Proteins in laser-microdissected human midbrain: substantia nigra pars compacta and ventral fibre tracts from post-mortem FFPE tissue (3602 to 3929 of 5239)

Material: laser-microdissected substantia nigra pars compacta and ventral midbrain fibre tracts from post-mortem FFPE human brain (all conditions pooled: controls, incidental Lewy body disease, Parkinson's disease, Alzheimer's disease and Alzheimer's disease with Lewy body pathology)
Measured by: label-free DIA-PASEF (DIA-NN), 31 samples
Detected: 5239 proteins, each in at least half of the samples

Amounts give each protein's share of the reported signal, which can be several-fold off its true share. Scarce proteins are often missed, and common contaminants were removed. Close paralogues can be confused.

Rank,Gene,Protein,Share (ppm),Found in
3602,PCSK1,Neuroendocrine convertase 1,28,31/31
3603,SSB,Lupus La protein,28,31/31
3604,COL21A1,Collagen alpha-1(XXI) chain,28,26/31
3605,MOAP1,Modulator of apoptosis 1,28,27/31
3606,RBM14,RNA-binding protein 14,28,31/31
3607,ADHFE1,"Hydroxyacid-oxoacid transhydrogenase, mitochondrial",28,31/31
3608,RANBP2,E3 SUMO-protein ligase RanBP2,28,31/31
3609,DAAM1,Disheveled-associated activator of morphogenesis 1,28,31/31
3610,DPP9,Dipeptidyl peptidase 9,28,31/31
3611,EDIL3,EGF-like repeat and discoidin I-like domain-containing protein 3,28,31/31
3612,RBSN,Rabenosyn-5,28,31/31
3613,CNTNAP3,Contactin-associated protein-like 3,28,27/31
3614,KBTBD2,Kelch repeat and BTB domain-containing protein 2,28,30/31
3615,IGSF21,Immunoglobulin superfamily member 21,28,31/31
3616,ERLIN1,Erlin-1,28,31/31
3617,VPS26C,Vacuolar protein sorting-associated protein 26C,28,31/31
3618,CMPK2,"UMP-CMP kinase 2, mitochondrial",28,31/31
3619,ERC2,ERC protein 2,28,28/31
3620,C2CD5,C2 domain-containing protein 5,28,31/31
3621,JMJD7,Bifunctional peptidase and (3S)-lysyl hydroxylase JMJD7,28,31/31
3622,CCDC92,Coiled-coil domain-containing protein 92,28,31/31
3623,BAG5,BAG family molecular chaperone regulator 5,28,31/31
3624,MYOF,Myoferlin,28,31/31
3625,COA7,Cytochrome c oxidase assembly factor 7,28,31/31
3626,CPSF3,Cleavage and polyadenylation specificity factor subunit 3,28,31/31
3627,EIF5B,Eukaryotic translation initiation factor 5B,28,31/31
3628,TOMM34,Mitochondrial import receptor subunit TOM34,28,31/31
3629,ELMO2,Engulfment and cell motility protein 2,28,31/31
3630,GGA1,ADP-ribosylation factor-binding protein GGA1,28,31/31
3631,HSD11B1,11-beta-hydroxysteroid dehydrogenase 1,28,31/31
3632,MRPL44,Large ribosomal subunit protein mL44,28,29/31
3633,LAMA1,Laminin subunit alpha-1,28,31/31
3634,TMCC3,Transmembrane and coiled-coil domain protein 3,28,31/31
3635,LDB3,LIM domain-binding protein 3,28,30/31
3636,BANF1,Barrier-to-autointegration factor,28,31/31
3637,BTF3,Transcription factor BTF3,28,31/31
3638,RAB24,Ras-related protein Rab-24,28,31/31
3639,SNRPGP15/SNRPG,Putative small nuclear ribonucleoprotein G-like protein 15,27,31/31
3640,COQ3,"Ubiquinone biosynthesis O-methyltransferase, mitochondrial",27,31/31
3641,SERBP1,SERPINE1 mRNA-binding protein 1,27,31/31
3642,TIMM8B,Mitochondrial import inner membrane translocase subunit Tim8 B,27,29/31
3643,SMCR8,Guanine nucleotide exchange protein SMCR8,27,31/31
3644,S100A14,Protein S100-A14,27,31/31
3645,COMMD7,COMM domain-containing protein 7,27,30/31
3646,BOLA1,BolA-like protein 1,27,31/31
3647,UBR3,E3 ubiquitin-protein ligase UBR3,27,31/31
3648,GNPTG,N-acetylglucosamine-1-phosphotransferase subunit gamma,27,30/31
3649,LAMA4,Laminin subunit alpha-4,27,31/31
3650,RPIA,Ribose-5-phosphate isomerase,27,31/31
3651,SYNRG,Synergin gamma,27,31/31
3652,ARMC6,Armadillo repeat-containing protein 6,27,31/31
3653,TOR1AIP1,Torsin-1A-interacting protein 1,27,31/31
3654,ISOC2,Isochorismatase domain-containing protein 2,27,31/31
3655,PAFAH2,"Platelet-activating factor acetylhydrolase 2, cytoplasmic",27,31/31
3656,GALNT2,Polypeptide N-acetylgalactosaminyltransferase 2,27,30/31
3657,MAP4K2,Mitogen-activated protein kinase kinase kinase kinase 2,27,31/31
3658,EVI5L,EVI5-like protein,27,31/31
3659,MRPS2,Small ribosomal subunit protein uS2m,27,31/31
3660,MRPL53,Large ribosomal subunit protein mL53,27,30/31
3661,SNX24,Sorting nexin-24,27,31/31
3662,MAGI2,"Membrane-associated guanylate kinase, WW and PDZ domain-containing protein 2",27,31/31
3663,PHOSPHO1,Phosphoethanolamine/phosphocholine phosphatase,27,31/31
3664,ELMOD1,ELMO domain-containing protein 1,27,29/31
3665,MEST,Mesoderm-specific transcript homolog protein,27,28/31
3666,KIF21B,Kinesin-like protein KIF21B,27,31/31
3667,CAPN7,Calpain-7,27,31/31
3668,GMDS,"GDP-mannose 4,6 dehydratase",27,31/31
3669,ARHGEF1,Rho guanine nucleotide exchange factor 1,27,31/31
3670,TYW5,tRNA wybutosine-synthesizing protein 5,27,31/31
3671,MBOAT2,Membrane-bound glycerophospholipid O-acyltransferase 2,27,31/31
3672,TIAM2,Rho guanine nucleotide exchange factor TIAM2,27,31/31
3673,SPG7,Mitochondrial inner membrane m-AAA protease component paraplegin,27,31/31
3674,ABCF2,ATP-binding cassette sub-family F member 2,27,31/31
3675,IKBKG,NF-kappa-B essential modulator,27,30/31
3676,NUBPL,Iron-sulfur cluster transfer protein NUBPL,27,31/31
3677,PDLIM7,PDZ and LIM domain protein 7,27,28/31
3678,TP53I3,Quinone oxidoreductase PIG3,27,31/31
3679,ALDH1L2,Mitochondrial 10-formyltetrahydrofolate dehydrogenase,27,31/31
3680,FBXO3,F-box only protein 3,27,31/31
3681,GMPPA,Mannose-1-phosphate guanylyltransferase regulatory subunit alpha,27,31/31
3682,MYCBP2,E3 ubiquitin-protein ligase MYCBP2,27,31/31
3683,MYO1F,Unconventional myosin-If,27,31/31
3684,AGAP2,"Arf-GAP with GTPase, ANK repeat and PH domain-containing protein 2",27,30/31
3685,LPL,Lipoprotein lipase,27,26/31
3686,EML3,Echinoderm microtubule-associated protein-like 3,27,31/31
3687,ITGAM,Integrin alpha-M,27,31/31
3688,MRPL47,Large ribosomal subunit protein uL29m,27,31/31
3689,SPECC1,Cytospin-B,27,31/31
3690,STRN4,Striatin-4,27,24/31
3691,ICOSLG,ICOS ligand,27,29/31
3692,PRELP,Prolargin,27,31/31
3693,EPM2AIP1,EPM2A-interacting protein 1,27,31/31
3694,TACO1,Translational activator of cytochrome c oxidase 1,27,31/31
3695,RASGRF2,Ras-specific guanine nucleotide-releasing factor 2,27,30/31
3696,TRAPPC10,Trafficking protein particle complex subunit 10,27,31/31
3697,SLC12A6,Solute carrier family 12 member 6,27,31/31
3698,ICA1,Islet cell autoantigen 1,27,29/31
3699,MRPL28,Large ribosomal subunit protein bL28m,27,30/31
3700,FCGR1A,High affinity immunoglobulin gamma Fc receptor I,27,31/31
3701,APOOL,MICOS complex subunit MIC27,27,31/31
3702,RBM8A,RNA-binding protein 8A,27,31/31
3703,CHMP7,Charged multivesicular body protein 7,27,31/31
3704,CARS2,"Probable cysteine--tRNA ligase, mitochondrial",27,31/31
3705,NAPEPLD,N-acyl-phosphatidylethanolamine-hydrolyzing phospholipase D,27,31/31
3706,IRAG1,"Inositol 1,4,5-triphosphate receptor associated 1",26,31/31
3707,POTEKP,Putative beta-actin-like protein 3,26,31/31
3708,SETD3,Actin-histidine N-methyltransferase,26,31/31
3709,PTPN9,Tyrosine-protein phosphatase non-receptor type 9,26,31/31
3710,ATG2A,Autophagy-related protein 2 homolog A,26,31/31
3711,PLCXD3,PI-PLC X domain-containing protein 3,26,31/31
3712,PNKD,Probable thioesterase PNKD,26,31/31
3713,PRKAB2,5'-AMP-activated protein kinase subunit beta-2,26,31/31
3714,BLOC1S1,Biogenesis of lysosome-related organelles complex 1 subunit 1,26,31/31
3715,USP19,Ubiquitin carboxyl-terminal hydrolase 19,26,31/31
3716,HDHD5,Haloacid dehalogenase-like hydrolase domain-containing 5,26,31/31
3717,ASB1,Ankyrin repeat and SOCS box protein 1,26,31/31
3718,INPP5F,Phosphatidylinositide phosphatase SAC2,26,31/31
3719,ASCC1,Activating signal cointegrator 1 complex subunit 1,26,31/31
3720,TRAF3,TNF receptor-associated factor 3,26,29/31
3721,EPG5,Ectopic P granules protein 5 homolog,26,31/31
3722,ELP2,Elongator complex protein 2,26,31/31
3723,MRPL23,Large ribosomal subunit protein uL23m,26,31/31
3724,MICALL1,MICAL-like protein 1,26,31/31
3725,TRIM46,Tripartite motif-containing protein 46,26,30/31
3726,DGUOK,"Deoxyguanosine kinase, mitochondrial",26,31/31
3727,LOC128706665,Alternative protein MKKS,26,31/31
3728,GOLGB1,Golgin subfamily B member 1,26,30/31
3729,FCGBP,IgGFc-binding protein,26,31/31
3730,LLGL2,LLGL scribble cell polarity complex component 2,26,31/31
3731,PKN1,Serine/threonine-protein kinase N1,26,31/31
3732,LGALS9,Galectin-9,26,31/31
3733,FAM3C,Protein FAM3C,26,31/31
3734,KSR1,Kinase suppressor of Ras 1,26,31/31
3735,DNAJC8,DnaJ homolog subfamily C member 8,26,31/31
3736,FDX2,"Ferredoxin-2, mitochondrial",26,31/31
3737,TTC38,Tetratricopeptide repeat protein 38,26,31/31
3738,DHODH,"Dihydroorotate dehydrogenase (quinone), mitochondrial",26,31/31
3739,GFPT1,Glutamine--fructose-6-phosphate aminotransferase [isomerizing] 1,26,31/31
3740,GPC4,Glypican-4,26,30/31
3741,USP4,Ubiquitin carboxyl-terminal hydrolase 4,26,29/31
3742,UBR1,E3 ubiquitin-protein ligase UBR1,26,31/31
3743,TMEM9,Proton-transporting V-type ATPase complex assembly regulator TMEM9,26,31/31
3744,ICA1L,Islet cell autoantigen 1-like protein,26,29/31
3745,MTSS2,Protein MTSS 2,26,31/31
3746,PLPPR3,Phospholipid phosphatase-related protein type 3,26,22/31
3747,FAHD1,"Oxaloacetate tautomerase FAHD1, mitochondrial",26,31/31
3748,VASN,Vasorin,26,29/31
3749,KIAA0513,Uncharacterized protein KIAA0513,26,31/31
3750,FBXO41,F-box only protein 41,26,31/31
3751,REPS1,RalBP1-associated Eps domain-containing protein 1,26,31/31
3752,CAVIN2,Caveolae-associated protein 2,26,31/31
3753,FXN,"Frataxin, mitochondrial",26,31/31
3754,PIGO,"GPI ethanolamine phosphate transferase 3, catalytic subunit",26,31/31
3755,RHBDD2,Rhomboid domain-containing protein 2,26,29/31
3756,NT5C1A,Cytosolic 5'-nucleotidase 1A,26,31/31
3757,CFAP20,Cilia- and flagella-associated protein 20,26,31/31
3758,LARP6,La-related protein 6,26,31/31
3759,MTIF2,"Translation initiation factor IF-2, mitochondrial",26,30/31
3760,ADPGK,ADP-dependent glucokinase,26,31/31
3761,NDE1,Nuclear distribution protein nudE homolog 1,26,31/31
3762,FOCAD,Focadhesin,26,31/31
3763,SDC4,Syndecan-4,26,31/31
3764,PRKCH,Protein kinase C eta type,26,27/31
3765,SMAD2,Mothers against decapentaplegic homolog 2,26,31/31
3766,PPM1L,Protein phosphatase 1L,26,31/31
3767,DECR2,"Peroxisomal 2,4-dienoyl-CoA reductase [(3E)-enoyl-CoA-producing]",26,31/31
3768,EPS8,Epidermal growth factor receptor kinase substrate 8,26,31/31
3769,A2ML1,Alpha-2-macroglobulin-like protein 1,26,27/31
3770,SRRM2,Serine/arginine repetitive matrix protein 2,26,31/31
3771,FAM171A2,Protein FAM171A2,26,28/31
3772,MAP3K5,Mitogen-activated protein kinase kinase kinase 5,26,31/31
3773,TMEM94,Transmembrane protein 94,26,31/31
3774,GRSF1,G-rich sequence factor 1,26,30/31
3775,HDGFL2,Hepatoma-derived growth factor-related protein 2,26,31/31
3776,KRT18,"Keratin, type I cytoskeletal 18",26,30/31
3777,TRAPPC11,Trafficking protein particle complex subunit 11,26,31/31
3778,LYSMD2,LysM and putative peptidoglycan-binding domain-containing protein 2,26,31/31
3779,AIF1,Allograft inflammatory factor 1,26,31/31
3780,WDR26,WD repeat-containing protein 26,26,31/31
3781,IFIT5,Interferon-induced protein with tetratricopeptide repeats 5,26,31/31
3782,GBA1,Lysosomal acid glucosylceramidase,26,31/31
3783,RAP1GAP2,Rap1 GTPase-activating protein 2,26,31/31
3784,TMEM178B,Transmembrane protein 178B,26,29/31
3785,NTMT1,N-terminal Xaa-Pro-Lys N-methyltransferase 1,26,31/31
3786,SNRPA,U1 small nuclear ribonucleoprotein A,26,31/31
3787,TMEM230,Transmembrane protein 230,26,29/31
3788,IQSEC2,IQ motif and SEC7 domain-containing protein 2,26,31/31
3789,ERBIN,Erbin,26,31/31
3790,POLR2B,DNA-directed RNA polymerase II subunit RPB2,26,31/31
3791,BTBD17,BTB/POZ domain-containing protein 17,26,29/31
3792,RAB26,Ras-related protein Rab-26,26,28/31
3793,RWDD1,RWD domain-containing protein 1,26,31/31
3794,F13A1,Coagulation factor XIII A chain,26,31/31
3795,PPP1R11,E3 ubiquitin-protein ligase PPP1R11,26,31/31
3796,WASH3P/WASH2P,Putative WAS protein family homolog 3,26,31/31
3797,TMEM151A,Transmembrane protein 151A,26,31/31
3798,RIN1,Ras and Rab interactor 1,25,31/31
3799,C1QB,Complement C1q subcomponent subunit B,25,30/31
3800,KANK4,KN motif and ankyrin repeat domain-containing protein 4,25,31/31
3801,KCNC3,Voltage-gated potassium channel KCNC3,25,31/31
3802,NAP1L5,Nucleosome assembly protein 1-like 5,25,31/31
3803,NAAA,N-acylethanolamine-hydrolyzing acid amidase,25,31/31
3804,PSMG1,Proteasome assembly chaperone 1,25,31/31
3805,ENAH,Protein enabled homolog,25,31/31
3806,NTNG1,Netrin-G1,25,31/31
3807,DIS3L2,DIS3-like exonuclease 2,25,31/31
3808,MRPL24,Large ribosomal subunit protein uL24m,25,31/31
3809,PCDH10,Protocadherin-10,25,31/31
3810,NUP43,Nucleoporin Nup43,25,31/31
3811,ROBO2,Roundabout homolog 2,25,31/31
3812,WIPF3,WAS/WASL-interacting protein family member 3,25,29/31
3813,CMIP,C-Maf-inducing protein,25,31/31
3814,MCTP1,Multiple C2 and transmembrane domain-containing protein 1,25,27/31
3815,ASB6,Ankyrin repeat and SOCS box protein 6,25,31/31
3816,SLC17A6,Vesicular glutamate transporter 2,25,27/31
3817,SPAG1,Sperm-associated antigen 1,25,31/31
3818,ODR4,Protein odr-4 homolog,25,30/31
3819,Mgu,Uroporphyrinogen-III synthase,25,31/31
3820,RPRD1B,Regulation of nuclear pre-mRNA domain-containing protein 1B,25,31/31
3821,SRRT,Serrate RNA effector molecule homolog,25,31/31
3822,APBA2,Amyloid-beta A4 precursor protein-binding family A member 2,25,31/31
3823,NUDT16L1,Tudor-interacting repair regulator protein,25,31/31
3824,GC,Vitamin D-binding protein,25,31/31
3825,STK25,Serine/threonine-protein kinase 25,25,31/31
3826,MRE11,Double-strand break repair protein MRE11,25,31/31
3827,PKP1,Plakophilin-1,25,31/31
3828,SPRYD7,SPRY domain-containing protein 7,25,31/31
3829,CAMSAP1,Calmodulin-regulated spectrin-associated protein 1,25,31/31
3830,TNIK,TRAF2 and NCK-interacting protein kinase,25,31/31
3831,ZSCAN18,Zinc finger and SCAN domain-containing protein 18,25,30/31
3832,NMT1,Glycylpeptide N-tetradecanoyltransferase 1,25,31/31
3833,SUGP2,SURP and G-patch domain-containing protein 2,25,31/31
3834,R3HCC1,R3H and coiled-coil domain-containing protein 1,25,31/31
3835,MRPL39,Large ribosomal subunit protein mL39,25,30/31
3836,ELFN2,Protein phosphatase 1 regulatory subunit 29,25,27/31
3837,ARL6,ADP-ribosylation factor-like protein 6,25,31/31
3838,DOHH,Deoxyhypusine hydroxylase,25,31/31
3839,GPRIN1,G protein-regulated inducer of neurite outgrowth 1,25,31/31
3840,BST2,Bone marrow stromal antigen 2,25,24/31
3841,RMDN1,Regulator of microtubule dynamics protein 1,25,31/31
3842,ACOX1,Peroxisomal acyl-coenzyme A oxidase 1,25,31/31
3843,CPT1C,Palmitoyl thioesterase CPT1C,25,31/31
3844,ITGB5,Integrin beta-5,25,31/31
3845,PGAP1,GPI inositol-deacylase,25,29/31
3846,NAT8L,N-acetylaspartate synthetase,25,31/31
3847,HAAO,"3-hydroxyanthranilate 3,4-dioxygenase",25,31/31
3848,HCFC1,Host cell factor 1,25,31/31
3849,ALG9,"Alpha-1,2-mannosyltransferase ALG9",25,31/31
3850,ANKRD13A,Ankyrin repeat domain-containing protein 13A,25,31/31
3851,TBRG4,FAST kinase domain-containing protein 4,25,31/31
3852,NUP210,Nuclear pore membrane glycoprotein 210,25,31/31
3853,TTBK1,Tau-tubulin kinase 1,25,31/31
3854,MRPL43,Large ribosomal subunit protein mL43,25,31/31
3855,ZMPSTE24,CAAX prenyl protease 1 homolog,25,31/31
3856,HMGB2,High mobility group protein B2,25,31/31
3857,CNNM1,Metal transporter CNNM1,25,31/31
3858,MFN1,Mitofusin-1,25,31/31
3859,ACAP2,"Arf-GAP with coiled-coil, ANK repeat and PH domain-containing protein 2",25,31/31
3860,NLGN2,Neuroligin-2,25,31/31
3861,CACNA1E,Voltage-dependent R-type calcium channel subunit alpha-1E,25,29/31
3862,MRPL38,Large ribosomal subunit protein mL38,25,31/31
3863,RAPGEF2,Rap guanine nucleotide exchange factor 2,25,31/31
3864,MICAL1,[F-actin]-monooxygenase MICAL1,24,31/31
3865,SCYL2,SCY1-like protein 2,24,31/31
3866,RBKS,Ribokinase,24,31/31
3867,BIN3,Bridging integrator 3,24,30/31
3868,ITPKA,Inositol-trisphosphate 3-kinase A,24,31/31
3869,CPA4,Carboxypeptidase A4,24,28/31
3870,PURB,Transcriptional regulator protein Pur-beta,24,31/31
3871,SBF2,Myotubularin-related protein 13,24,31/31
3872,IDS,Iduronate 2-sulfatase,24,31/31
3873,MARK3,MAP/microtubule affinity-regulating kinase 3,24,31/31
3874,LPCAT1,Lysophosphatidylcholine acyltransferase 1,24,31/31
3875,PANK1,Pantothenate kinase 1,24,30/31
3876,ZFYVE1,Zinc finger FYVE domain-containing protein 1,24,31/31
3877,UBXN7,UBX domain-containing protein 7,24,31/31
3878,MRPS26,Small ribosomal subunit protein mS26,24,30/31
3879,PNMA1,Paraneoplastic antigen Ma1,24,29/31
3880,MRPL17,Large ribosomal subunit protein bL17m,24,30/31
3881,RER1,Protein RER1,24,31/31
3882,FMC1,Protein FMC1 homolog,24,29/31
3883,NPDC1,Neural proliferation differentiation and control protein 1,24,31/31
3884,MSRB2,"Methionine-R-sulfoxide reductase B2, mitochondrial",24,30/31
3885,SLC7A11,Cystine/glutamate transporter,24,30/31
3886,ADAM17,Disintegrin and metalloproteinase domain-containing protein 17,24,30/31
3887,NUDT18,8-oxo-dGDP phosphatase NUDT18,24,31/31
3888,MRPL21,Large ribosomal subunit protein bL21m,24,31/31
3889,CIAO2A,Cytosolic iron-sulfur assembly component 2A,24,31/31
3890,LMCD1,LIM and cysteine-rich domains protein 1,24,31/31
3891,CYP2S1,Cytochrome P450 2S1,24,31/31
3892,TENM4,Teneurin-4,24,30/31
3893,GNS,N-acetylglucosamine-6-sulfatase,24,31/31
3894,FKBP1B,Peptidyl-prolyl cis-trans isomerase FKBP1B,24,31/31
3895,SLMAP,Sarcolemmal membrane-associated protein,24,31/31
3896,NUBP1,Cytosolic Fe-S cluster assembly factor NUBP1,24,31/31
3897,RFTN2,Raftlin-2,24,31/31
3898,TTL,Tubulin--tyrosine ligase,24,31/31
3899,WWOX,WW domain-containing oxidoreductase,24,31/31
3900,NDUFAF7,"Protein arginine methyltransferase NDUFAF7, mitochondrial",24,31/31
3901,KCNMA1,Calcium-activated potassium channel subunit alpha-1,24,31/31
3902,TAPBP,Tapasin,24,30/31
3903,FHIP2A,FHF complex subunit HOOK interacting protein 2A,24,30/31
3904,SCGB1D2,Secretoglobin family 1D member 2,24,31/31
3905,MIEF1,Mitochondrial dynamics protein MIEF1,24,30/31
3906,TBXAS1,Thromboxane-A synthase,24,31/31
3907,TENM3,Teneurin-3,24,27/31
3908,SLC29A1,Equilibrative nucleoside transporter 1,24,31/31
3909,PALM2AKAP2,PALM2-AKAP2 fusion protein,24,30/31
3910,EMILIN1,EMILIN-1,24,31/31
3911,STX6,Syntaxin-6,24,30/31
3912,KLHL42,Kelch-like protein 42,24,31/31
3913,LPGAT1,Acyl-CoA:lysophosphatidylglycerol acyltransferase 1,24,31/31
3914,CRACDL,CRACD-like protein,24,31/31
3915,SEC13,Protein SEC13 homolog,24,31/31
3916,RIPOR1,Rho family-interacting cell polarization regulator 1,24,31/31
3917,SLCO3A1,Solute carrier organic anion transporter family member 3A1,24,31/31
3918,CBARP,Voltage-dependent calcium channel beta subunit-associated regulatory protein,24,31/31
3919,BLTP3A,Bridge-like lipid transfer protein family member 3A,24,31/31
3920,TFB1M,"Dimethyladenosine transferase 1, mitochondrial",24,30/31
3921,FGD4,"FYVE, RhoGEF and PH domain-containing protein 4",24,31/31
3922,NYAP1,Neuronal tyrosine-phosphorylated phosphoinositide-3-kinase adapter 1,24,31/31
3923,MRPL11,Large ribosomal subunit protein uL11m,24,31/31
3924,STAT5B,Signal transducer and activator of transcription 5B,24,31/31
3925,ISLR2,Immunoglobulin superfamily containing leucine-rich repeat protein 2,24,26/31
3926,SYNJ2,Synaptojanin-2,24,31/31
3927,CDH6,Cadherin-6,24,30/31
3928,TGFBI,Transforming growth factor-beta-induced protein ig-h3,24,31/31
3929,CUL4A,Cullin-4A,24,31/31